# Zea mays LOC100275408, NAD(P)H dehydrogenase (quinone) [B4FVE1]

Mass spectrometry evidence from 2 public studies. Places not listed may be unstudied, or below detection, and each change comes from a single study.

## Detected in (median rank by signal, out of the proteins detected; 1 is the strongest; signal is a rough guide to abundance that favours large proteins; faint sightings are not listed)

- root  no. 3100 of 5200 (1 study)

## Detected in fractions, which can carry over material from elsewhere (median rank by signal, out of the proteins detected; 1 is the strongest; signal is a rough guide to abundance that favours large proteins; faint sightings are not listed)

- root apoplast, apoplastic fluid  no. 280 of 1200 (1 study)

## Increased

- roots of greenhouse-grown maize plants inoculated with Andropogon virginicus soil rhizobiota | live vs autoclaved Andropogon inoculum, both under ambient moisture | 3.1× (n=3)